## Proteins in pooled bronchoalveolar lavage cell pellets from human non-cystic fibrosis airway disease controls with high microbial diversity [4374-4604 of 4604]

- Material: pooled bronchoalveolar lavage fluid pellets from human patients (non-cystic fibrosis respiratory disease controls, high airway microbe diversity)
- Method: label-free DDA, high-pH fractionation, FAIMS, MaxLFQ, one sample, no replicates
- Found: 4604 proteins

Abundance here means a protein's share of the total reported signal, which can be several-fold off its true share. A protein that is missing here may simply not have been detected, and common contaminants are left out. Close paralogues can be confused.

| gene | protein name | share (ppm) |
| --- | --- | --- |
| NCKIPSD | NCK-interacting protein with SH3 domain | 7.2 |
| CAMSAP3 | Calmodulin-regulated spectrin-associated protein 3 | 7.2 |
| WWC3 | Protein WWC3 | 7.2 |
| DNAAF8 | Dynein axonemal assembly factor 8 | 7.2 |
| IFITM3 | Interferon-induced transmembrane protein 3 | 7.2 |
| GORASP1 | Golgi reassembly-stacking protein 1 | 7.2 |
| RAD23A | UV excision repair protein RAD23 homolog A | 7.1 |
| TM6SF1 | Transmembrane 6 superfamily member 1 | 7.1 |
| STK25 | Serine/threonine-protein kinase 25 | 7.1 |
| SHOC2 | Leucine-rich repeat protein SHOC-2 | 7.1 |
| MAP1B | Microtubule-associated protein 1B | 7.1 |
| PPP4C | Serine/threonine-protein phosphatase 4 catalytic subunit | 7.1 |
| RXRA | Retinoic acid receptor RXR-alpha | 7.1 |
| LUZP1 | Leucine zipper protein 1 | 7 |
| UBXN10 | UBX domain-containing protein 10 | 7 |
| LONP2 | Lon protease homolog 2, peroxisomal | 7 |
| NDUFAF1 | Complex I intermediate-associated protein 30, mitochondrial | 7 |
| ERC1 | ELKS/Rab6-interacting/CAST family member 1 | 7 |
| HLA-F | HLA class I histocompatibility antigen, alpha chain F | 7 |
| EXOSC10 | Exosome complex component 10 | 6.9 |
| IGHV4-34 | Immunoglobulin heavy variable 4-34 | 6.9 |
| CRACR2A | EF-hand calcium-binding domain-containing protein 4B | 6.9 |
| LITAF | Lipopolysaccharide-induced tumor necrosis factor-alpha factor | 6.9 |
| PTPN7 | Tyrosine-protein phosphatase non-receptor type 7 | 6.9 |
| CLN3 | Battenin | 6.9 |
| PRKCI | Protein kinase C iota type | 6.9 |
| AGAP2 | Arf-GAP with GTPase, ANK repeat and PH domain-containing protein 2 | 6.9 |
| BRIX1 | Ribosome biogenesis protein BRX1 homolog | 6.9 |
| eap | Extracellular adherence protein Eap/Map | 6.8 |
| DCUN1D1 | DCN1-like protein 1 | 6.8 |
| CLYBL | Citramalyl-CoA lyase, mitochondrial | 6.8 |
| UBR2 | E3 ubiquitin-protein ligase UBR2 | 6.8 |
| NUP133 | Nuclear pore complex protein Nup133 | 6.8 |
| RUFY3 | Protein RUFY3 | 6.8 |
| GOSR1 | Golgi SNAP receptor complex member 1 | 6.8 |
| TTC7B | Tetratricopeptide repeat protein 7B | 6.8 |
| HDAC4 | Histone deacetylase 4 | 6.8 |
| ARHGAP27 | Rho GTPase-activating protein 27 | 6.7 |
| PTPN18 | Tyrosine-protein phosphatase non-receptor type 18 | 6.7 |
| PRKAR2B | cAMP-dependent protein kinase type II-beta regulatory subunit | 6.7 |
| CDC34 | Ubiquitin-conjugating enzyme E2 R1 | 6.7 |
| ACY1 | Aminoacylase-1 | 6.7 |
| LDLR | Low-density lipoprotein receptor | 6.7 |
| SLC17A5 | Sialin | 6.7 |
| RRP9 | U3 small nucleolar RNA-interacting protein 2 | 6.7 |
| TGOLN2 | Trans-Golgi network integral membrane protein 2 | 6.6 |
| P4HTM | Transmembrane prolyl 4-hydroxylase | 6.6 |
| TASOR | Protein TASOR | 6.6 |
| LIPH | Lipase member H | 6.6 |
| RFX5 | DNA-binding protein RFX5 | 6.6 |
| TTPAL | Alpha-tocopherol transfer protein-like | 6.6 |
| NXN | Nucleoredoxin | 6.6 |
| QRSL1 | Glutamyl-tRNA(Gln) amidotransferase subunit A, mitochondrial | 6.6 |
| RIN1 | Ras and Rab interactor 1 | 6.6 |
| SH3TC1 | SH3 domain and tetratricopeptide repeat-containing protein 1 | 6.5 |
| SMPD4 | Sphingomyelin phosphodiesterase 4 | 6.5 |
| LRP2BP | LRP2-binding protein | 6.5 |
| TIMM21 | Mitochondrial import inner membrane translocase subunit Tim21 | 6.5 |
| BLOC1S2 | Biogenesis of lysosome-related organelles complex 1 subunit 2 | 6.5 |
| TMOD1 | Tropomodulin-1 | 6.5 |
| C12orf57 | Protein C10 | 6.5 |
| EXOSC5 | Exosome complex component RRP46 | 6.5 |
| GLRX3 | Glutaredoxin-3 | 6.5 |
| PPP1R12C | Protein phosphatase 1 regulatory subunit 12C | 6.5 |
| DNAJC1 | DnaJ homolog subfamily C member 1 | 6.5 |
| ADGRF1 | Adhesion G-protein coupled receptor F1 | 6.5 |
| NCAPD2 | Condensin complex subunit 1 | 6.4 |
| GHITM | Growth hormone-inducible transmembrane protein | 6.4 |
| FKBP3 | Peptidyl-prolyl cis-trans isomerase FKBP3 | 6.4 |
| RASGRP4 | RAS guanyl-releasing protein 4 | 6.4 |
| TCTN3 | Tectonic-3 | 6.4 |
| CEP89 | Centrosomal protein of 89 kDa | 6.4 |
| UBR5 | E3 ubiquitin-protein ligase UBR5 | 6.4 |
| ALG9 | Alpha-1,2-mannosyltransferase ALG9 | 6.3 |
| SH3BGRL | Adapter SH3BGRL | 6.3 |
| YTHDF1 | YTH domain-containing family protein 1 | 6.3 |
| ELAC2 | Zinc phosphodiesterase ELAC protein 2 | 6.3 |
| ATP2A1 | Sarcoplasmic/endoplasmic reticulum calcium ATPase 1 | 6.3 |
| SLC25A35 | Solute carrier family 25 member 35 | 6.3 |
| UBXN7 | UBX domain-containing protein 7 | 6.3 |
| ARHGAP39 | Rho GTPase-activating protein 39 | 6.2 |
| ATP12A | Potassium-transporting ATPase alpha chain 2 | 6.2 |
| ATM | Serine-protein kinase ATM | 6.2 |
| KSR1 | Kinase suppressor of Ras 1 | 6.2 |
| GM2A | Ganglioside GM2 activator | 6.2 |
| ATG2A | Autophagy-related protein 2 homolog A | 6.2 |
| PRAG1 | Inactive tyrosine-protein kinase PRAG1 | 6.2 |
| WDR41 | WD repeat-containing protein 41 | 6.1 |
| MTFR1L | Mitochondrial fission regulator 1-like | 6.1 |
| RILPL1 | RILP-like protein 1 | 6.1 |
| RNASEH2A | Ribonuclease H2 subunit A | 6.1 |
| KIAA1217 | Sickle tail protein homolog | 6.1 |
| RAPGEF2 | Rap guanine nucleotide exchange factor 2 | 6.1 |
| DST | Dystonin | 6.1 |
| PPID | Peptidyl-prolyl cis-trans isomerase D | 6 |
| NCK2 | Cytoplasmic protein NCK2 | 6 |
| TBRG4 | FAST kinase domain-containing protein 4 | 6 |
| HDAC1 | Histone deacetylase 1 | 6 |
| ADA | Adenosine deaminase | 6 |
| CFAP221 | Cilia- and flagella-associated protein 221 | 6 |
| MYBBP1A | Myb-binding protein 1A | 6 |
| TM9SF2 | Transmembrane 9 superfamily member 2 | 5.9 |
| ENOPH1 | Enolase-phosphatase E1 | 5.9 |
| EXD2 | Exonuclease 3'-5' domain-containing protein 2 | 5.9 |
| PIGG | GPI ethanolamine phosphate transferase 2, catalytic subunit | 5.9 |
| NTAN1 | Protein N-terminal asparagine amidohydrolase | 5.9 |
| DHX38 | Pre-mRNA-splicing factor ATP-dependent RNA helicase PRP16 | 5.9 |
| KIF6 | Kinesin-like protein KIF6 | 5.8 |
| NUP43 | Nucleoporin Nup43 | 5.8 |
| PPP4R3B | Serine/threonine-protein phosphatase 4 regulatory subunit 3B | 5.8 |
| VRK2 | Serine/threonine-protein kinase VRK2 | 5.8 |
| ANAPC1 | Anaphase-promoting complex subunit 1 | 5.8 |
| ATP8B1 | Phospholipid-transporting ATPase IC | 5.7 |
| ARF6 | ADP-ribosylation factor 6 | 5.7 |
| CSTF2 | Cleavage stimulation factor subunit 2 | 5.7 |
| OAF | Out at first protein homolog | 5.7 |
| CMBL | Carboxymethylenebutenolidase homolog | 5.7 |
| MPP7 | MAGUK p55 subfamily member 7 | 5.7 |
| CEP83 | Centrosomal protein of 83 kDa | 5.6 |
| DEF26_06715 | ABC transporter ATP-binding protein | 5.6 |
| TBC1D1 | TBC1 domain family member 1 | 5.6 |
| IGHV1-18 | Immunoglobulin heavy variable 1-18 | 5.6 |
| DAB2 | Disabled homolog 2 | 5.5 |
| TAOK1 | Serine/threonine-protein kinase TAO1 | 5.5 |
| GGPS1 | Geranylgeranyl pyrophosphate synthase | 5.5 |
| PUM1 | Pumilio homolog 1 | 5.5 |
| LLGL1 | Lethal(2) giant larvae protein homolog 1 | 5.5 |
| RNF141 | RING finger protein 141 | 5.5 |
| GNB4 | Guanine nucleotide-binding protein subunit beta-4 | 5.4 |
| SIGLEC7 | Sialic acid-binding Ig-like lectin 7 | 5.4 |
| DENND1A | DENN domain-containing protein 1A | 5.4 |
| ZNFX1 | NFX1-type zinc finger-containing protein 1 | 5.3 |
| TMCC3 | Transmembrane and coiled-coil domain protein 3 | 5.3 |
| BTN3A3 | Butyrophilin subfamily 3 member A3 | 5.3 |
| PLEKHF1 | Pleckstrin homology domain-containing family F member 1 | 5.3 |
| THUMPD1 | THUMP domain-containing protein 1 | 5.3 |
| RIMOC1 | RAB7A-interacting MON1-CCZ1 complex subunit 1 | 5.3 |
| CNTROB | Centrobin | 5.3 |
| HSPA1L | Heat shock 70 kDa protein 1-like | 5.2 |
| AGPAT5 | 1-acyl-sn-glycerol-3-phosphate acyltransferase epsilon | 5.2 |
| NSUN5 | 28S rRNA (cytosine-C(5))-methyltransferase | 5.2 |
| UBR1 | E3 ubiquitin-protein ligase UBR1 | 5.2 |
| CRTC2 | CREB-regulated transcription coactivator 2 | 5.2 |
| SMC4 | Structural maintenance of chromosomes protein 4 | 5.1 |
| POTEI | POTE ankyrin domain family member I | 5.1 |
| YLPM1 | YLP motif-containing protein 1 | 5.1 |
| LIG4 | DNA ligase 4 | 5.1 |
| RCC1L | RCC1-like G exchanging factor-like protein | 5.1 |
| XAB2 | Pre-mRNA-splicing factor SYF1 | 5 |
| TFG | Protein TFG | 5 |
| PFKM | ATP-dependent 6-phosphofructokinase, muscle type | 5 |
| NHSL3 | NHS-like protein 3 | 5 |
| MAPK15 | Mitogen-activated protein kinase 15 | 5 |
| DCDC2 | Doublecortin domain-containing protein 2 | 4.9 |
| GPAT3 | Glycerol-3-phosphate acyltransferase 3 | 4.9 |
| PRKCA | Protein kinase C alpha type | 4.9 |
| UBE2R2 | Ubiquitin-conjugating enzyme E2 R2 | 4.9 |
| UNK | RING finger protein unkempt homolog | 4.9 |
| KTI12 | Protein KTI12 homolog | 4.9 |
| SGK3 | Serine/threonine-protein kinase Sgk3 | 4.9 |
| LIMD2 | LIM domain-containing protein 2 | 4.8 |
| GPSM3 | G-protein-signaling modulator 3 | 4.8 |
| CHD2 | Chromodomain-helicase-DNA-binding protein 2 | 4.8 |
| SMARCC1 | SWI/SNF complex subunit SMARCC1 | 4.8 |
| TLE3 | Transducin-like enhancer protein 3 | 4.8 |
| NDE1 | Nuclear distribution protein nudE homolog 1 | 4.8 |
| ANTXR2 | Anthrax toxin receptor 2 | 4.8 |
| HM13 | Signal peptide peptidase | 4.7 |
| DCTPP1 | dCTP pyrophosphatase 1 | 4.7 |
| AGTPBP1 | Cytosolic carboxypeptidase 1 | 4.7 |
| LIG1 | DNA ligase 1 | 4.7 |
| MFN2 | Mitofusin-2 | 4.7 |
| CTR9 | RNA polymerase-associated protein CTR9 homolog | 4.7 |
| IGSF8 | Immunoglobulin superfamily member 8 | 4.6 |
| IGLV5-45 | Immunoglobulin lambda variable 5-45 | 4.6 |
| CAMKK2 | Calcium/calmodulin-dependent protein kinase kinase 2 | 4.6 |
| GALNT7 | N-acetylgalactosaminyltransferase 7 | 4.5 |
| MAN2C1 | Alpha-mannosidase 2C1 | 4.5 |
| NOP2 | 28S rRNA (cytosine(4447)-C(5))-methyltransferase | 4.5 |
| NAGPA | N-acetylglucosamine-1-phosphodiester alpha-N-acetylglucosaminidase | 4.4 |
| LRRC58 | Leucine-rich repeat-containing protein 58 | 4.4 |
| IGF2BP3 | Insulin-like growth factor 2 mRNA-binding protein 3 | 4.4 |
| PTAR1 | Protein prenyltransferase alpha subunit repeat-containing protein 1 | 4.4 |
| FRMD8 | FERM domain-containing protein 8 | 4.3 |
| EPCAM | Epithelial cell adhesion molecule | 4.3 |
| SMG1 | Serine/threonine-protein kinase SMG1 | 4.3 |
| WDR59 | GATOR2 complex protein WDR59 | 4.2 |
| EXOSC9 | Exosome complex component RRP45 | 4.2 |
| FBXO7 | F-box only protein 7 | 4.2 |
| INTS7 | Integrator complex subunit 7 | 4.1 |
| RAB37 | Ras-related protein Rab-37 | 4.1 |
| CXCR4 | C-X-C chemokine receptor type 4 | 4.1 |
| LY96 | Lymphocyte antigen 96 | 4.1 |
| SBF2 | Myotubularin-related protein 13 | 4 |
| NUBP2 | Cytosolic Fe-S cluster assembly factor NUBP2 | 3.9 |
| MTIF2 | Translation initiation factor IF-2, mitochondrial | 3.9 |
| CARMIL2 | Capping protein, Arp2/3 and myosin-I linker protein 2 | 3.9 |
| NUP98 | Nuclear pore complex protein Nup98-Nup96 | 3.8 |
| RNF126 | E3 ubiquitin-protein ligase RNF126 | 3.8 |
| CDKN2AIP | CDKN2A-interacting protein | 3.8 |
| RBBP5 | Retinoblastoma-binding protein 5 | 3.7 |
| IL18R1 | Interleukin-18 receptor 1 | 3.7 |
| MAB21L4 | Protein mab-21-like 4 | 3.7 |
| NMNAT1 | Nicotinamide/nicotinic acid mononucleotide adenylyltransferase 1 | 3.7 |
| MUC2 | Mucin-2 | 3.7 |
| ARHGEF40 | Rho guanine nucleotide exchange factor 40 | 3.7 |
| GPR180 | Integral membrane protein GPR180 | 3.6 |
| ITPRIP | Inositol 1,4,5-trisphosphate receptor-interacting protein | 3.6 |
| ASPSCR1 | Tether containing UBX domain for GLUT4 | 3.5 |
| CPSF1 | Cleavage and polyadenylation specificity factor subunit 1 | 3.5 |
| SMARCD2 | SWI/SNF-related matrix-associated actin-dependent regulator of chromatin subfamily D member 2 | 3.4 |
| PIK3CB | Phosphatidylinositol 4,5-bisphosphate 3-kinase catalytic subunit beta isoform | 3.3 |
| GAR1 | H/ACA ribonucleoprotein complex subunit 1 | 3.2 |
| SSH1 | Protein phosphatase Slingshot homolog 1 | 3.2 |
| KRAS | GTPase KRas | 3.1 |
| MRPL9 | Large ribosomal subunit protein bL9m | 2.9 |
| KIF27 | Kinesin-like protein KIF27 | 2.9 |
| SMG7 | Nonsense-mediated mRNA decay factor SMG7 | 2.6 |
| SLC49A4 | Solute carrier family 49 member 4 | 2.4 |
| HPS3 | BLOC-2 complex member HPS3 | 2.4 |
| NBR1 | Next to BRCA1 gene 1 protein | 2.4 |
| LILRA5 | Leukocyte immunoglobulin-like receptor subfamily A member 5 | 2.3 |
| CSNK1D | Casein kinase I isoform delta | 2.3 |
| UBLCP1 | Ubiquitin-like domain-containing CTD phosphatase 1 | 2 |
| SRC | Proto-oncogene tyrosine-protein kinase Src | 2 |
| FCHO1 | F-BAR domain only protein 1 | 1.9 |
| TECPR2 | Tectonin beta-propeller repeat-containing protein 2 | 1.6 |
| PCNP | PEST proteolytic signal-containing nuclear protein | 1.4 |
| PTPN22 | Tyrosine-protein phosphatase non-receptor type 22 | 1.3 |
| SDS | L-serine dehydratase/L-threonine deaminase | 0.98 |
| GNA14 | Guanine nucleotide-binding protein subunit alpha-14 | 0.93 |